**3 beta-hydroxysteroid dehydrogenase/Delta 5-->4-isomerase (OPG174) in Vaccinia virus**

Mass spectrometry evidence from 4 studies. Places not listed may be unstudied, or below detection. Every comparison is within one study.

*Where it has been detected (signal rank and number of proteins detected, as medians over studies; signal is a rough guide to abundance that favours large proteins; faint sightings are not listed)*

THP-1 macrophages (Homo sapiens with Vaccinia virus)  rank 370 of 7200 (1 study)
HFFF-TERT fibroblasts (Homo sapiens with Vaccinia virus)  rank 2000 of 6900 (2 studies, 390 to 3600)

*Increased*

vaccinia virus 4 h vs 18 h mock — human HFFF-TERT fibroblasts — 5.4× (n=3)
vaccinia virus 6 h vs 18 h mock — human HFFF-TERT fibroblasts — 7.5× (n=3)
vaccinia virus 8 h vs 18 h mock — human HFFF-TERT fibroblasts — 8× (n=3)
vaccinia virus 12 h vs 18 h mock — human HFFF-TERT fibroblasts — 8.5× (n=3); this study has 3 more such comparisons
vaccinia virus infection (18 h) vs mock — human HFFF-TERT fibroblasts, cell-surface glycoprotein enrichment — 25× (n=2)
MVA infection (2 h) vs mock-infected — human HFFF-TERT telomerase-immortalised foreskin fibroblasts — 9.6× (n=2)
MVA infection (4 h) vs mock-infected — human HFFF-TERT telomerase-immortalised foreskin fibroblasts — 11× (n=2)
MVA infection (8 h) vs mock-infected — human HFFF-TERT telomerase-immortalised foreskin fibroblasts — 12× (n=2)
MVA infection (12 h) vs mock-infected — human HFFF-TERT telomerase-immortalised foreskin fibroblasts — 13× (n=2); this study has 2 more such comparisons
vvDD-IL15 vaccinia virus infection vs mock — human PANC-1 pancreatic carcinoma cells — 3.9× (n=4)
vvDD-IL2 vaccinia virus infection vs mock — human PANC-1 pancreatic carcinoma cells — 3.2× (n=4)
MVA infection (4 h) vs mock-infected (4 h) — PMA-differentiated human THP-1 macrophages — 39× (n=2)
MVA infection (12 h) vs mock-infected (12 h) — PMA-differentiated human THP-1 macrophages — 57× (n=2)
MVA infection with cytosine arabinoside (12 h) vs mock-infected (12 h) — PMA-differentiated human THP-1 macrophages — 56× (n=2)

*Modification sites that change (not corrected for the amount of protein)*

S298 phosphorylation (P26670): vvDD-IL2 vaccinia virus infection vs mock — human PANC-1 pancreatic carcinoma cells — 5.1× higher (n=4)